== arl-8, ADP-ribosylation factor-like protein 8B, Caenorhabditis elegans ==

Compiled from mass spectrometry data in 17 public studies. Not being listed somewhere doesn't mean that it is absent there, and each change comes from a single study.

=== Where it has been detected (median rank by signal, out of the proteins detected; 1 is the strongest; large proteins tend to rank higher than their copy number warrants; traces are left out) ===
- whole body; rank 1000 of 5100 (4 studies, 490 to 1900)
- whole organism; rank 1000 of 4800 (4 studies, 510 to 2800)
- embryo; rank 790 of 1900 (1 study)
- dauer larva; rank 1300 of 3100 (1 study)
- whole worm; rank 890 of 1400 (1 study)
- whole animal; rank 1700 of 5000 (3 studies, 1200 to 2800)
- intestine; rank 1200 of 2100 (1 study)
- larva; rank 1900 of 3300 (1 study)
- gonad; rank 1700 of 2500 (1 study)
- young adult; rank 2900 of 5200 (2 studies, 2800 to 3000)

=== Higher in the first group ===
- whole adult C. elegans worms | day 15 vs day 1 of adulthood, wild type | 1.6× (n=4)

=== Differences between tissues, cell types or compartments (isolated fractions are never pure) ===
- Caenorhabditis elegans | gonad vs intestine, single-worm tissue | 2.7× lower (n=6)
- Caenorhabditis elegans | gonad vs intestine, tissue pooled from five worms | 1.9× lower (n=4)